pal (Peptidoglycan-associated protein) in Cupriavidus metallidurans

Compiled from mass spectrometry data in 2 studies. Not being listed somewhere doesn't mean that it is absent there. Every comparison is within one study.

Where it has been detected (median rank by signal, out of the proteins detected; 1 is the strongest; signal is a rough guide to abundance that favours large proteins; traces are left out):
- cultured cells: rank 570 of 1900 (2 studies, 65 to 1100)

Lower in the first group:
- Cupriavidus metallidurans CH34 cells in mineral water | copper ions (2 days) vs untreated | 2.1× (n=3)
- Cupriavidus metallidurans CH34 cells in mineral water | copper ions (3 days) vs untreated | 2.3× (n=3)
- Cupriavidus metallidurans CH34 cells in mineral water | copper ions (4 days) vs untreated | 2.6× (n=3)